# BT_0128 Lipoprotein, Bacteroides thetaiotaomicron

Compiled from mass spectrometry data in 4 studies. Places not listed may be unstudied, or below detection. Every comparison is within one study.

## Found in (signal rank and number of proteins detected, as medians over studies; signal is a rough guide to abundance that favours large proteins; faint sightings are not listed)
- cultured cells	no. 990 of 2000 (3 studies, 210 to 1300)

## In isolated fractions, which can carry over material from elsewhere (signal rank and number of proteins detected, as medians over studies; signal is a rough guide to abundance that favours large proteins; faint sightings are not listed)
- cultured cells, membranes	no. 340 of 3200 (1 study)

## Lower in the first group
- egg-white protein vs glucose as sole carbon source [Bacteroides thetaiotaomicron VPI-5482 cultures in minimal medium]: 2-fold (n=3)
- mucin vs glucose as sole carbon source [Bacteroides thetaiotaomicron VPI-5482 cultures in minimal medium]: 1.8-fold (n=3)
- soy protein vs glucose as sole carbon source [Bacteroides thetaiotaomicron VPI-5482 cultures in minimal medium]: 1.8-fold (n=3)
- rokA deletion in ppGpp0 background vs ppGpp0 alone [whole cells of Bacteroides thetaiotaomicron VPI-5482]: 1.7-fold (n=6)